Srp40 C-terminal domain-containing protein (NCU04047) in Neurospora crassa [Q7RZG9]

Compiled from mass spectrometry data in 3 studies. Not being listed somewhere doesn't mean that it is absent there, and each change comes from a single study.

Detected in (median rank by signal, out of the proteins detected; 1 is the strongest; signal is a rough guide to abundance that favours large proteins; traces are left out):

* conidia | rank 1200 of 3600 (1 study)
* mycelium | rank 1200 of 3600 (1 study)
* cultured cells | rank 1200 of 3200 (2 studies, 850 to 1500)